**PA4157 Probable transcriptional regulator in Pseudomonas aeruginosa**

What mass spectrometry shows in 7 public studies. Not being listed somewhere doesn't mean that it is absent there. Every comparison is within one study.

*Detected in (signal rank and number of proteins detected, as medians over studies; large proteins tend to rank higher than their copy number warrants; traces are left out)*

  cultured cells (Pseudomonas aeruginosa with Pseudomonas phage phiKZ) — no. 1400 of 3000 (2 studies, 970 to 1800)
  cultured cells — no. 2000 of 3800 (4 studies, 930 to 2900)
  cultured cells (Pseudomonas aeruginosa with Pseudomonas phage WCHPA-P1) — no. 2200 of 3400 (1 study)

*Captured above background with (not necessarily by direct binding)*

  heme probe IW39 vs DMSO, cells grown in minimal medium — probe-labelled, biotin-enriched proteins from Pseudomonas aeruginosa PAO1 cells — 2.2-fold (n=4)